**Metabolites identified in raw wild honey (Apis mellifera)**

Raw wild honey was analysed by untargeted liquid chromatography–tandem mass spectrometry as part of a global food metabolomics survey. Compounds were named by matching fragment spectra to reference libraries. Honey carries compounds from the nectar, pollen and propolis that bees collect, as well as sugars that this approach does not capture.

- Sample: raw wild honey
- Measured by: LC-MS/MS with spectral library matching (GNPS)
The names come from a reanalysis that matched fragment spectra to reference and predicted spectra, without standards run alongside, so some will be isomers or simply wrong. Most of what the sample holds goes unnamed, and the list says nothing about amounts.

- 1-beta-D-Glucopyranosyl-tryptophan
- Dicoumaroylspermidine
- Galangin
- Limocitrin
- Loliolide
- Pantothenic acid
- Phenylalanine
- Pinocembrin
- Sakuranetin
- Tryptophan

Pinocembrin, galangin and sakuranetin are flavonoids characteristic of propolis and poplar bud resins, and they are commonly found in honey. Hydroxycinnamoyl spermidines such as dicoumaroylspermidine are components of the pollen coat, so they point to pollen in the honey.